**ychF – Ribosome-binding ATPase YchF, Mycolicibacterium smegmatis**

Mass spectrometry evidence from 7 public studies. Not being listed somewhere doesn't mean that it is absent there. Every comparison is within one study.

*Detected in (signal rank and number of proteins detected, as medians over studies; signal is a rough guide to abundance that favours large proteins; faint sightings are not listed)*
cultured cells	#380 of 3200 (6 studies, 220 to 610)

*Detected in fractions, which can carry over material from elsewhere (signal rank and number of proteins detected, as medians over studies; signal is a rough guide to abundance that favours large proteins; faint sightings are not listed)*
cultured cells, soluble fraction	#290 of 1600 (1 study)
cultured cells, ribosomes	#440 of 3100 (1 study)

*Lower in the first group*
heat shock 45 °C for 3 h vs 37 °C, wild type — Mycolicibacterium smegmatis MC2 155 cultures grown in 7H9 medium — 1.9-fold (n=3)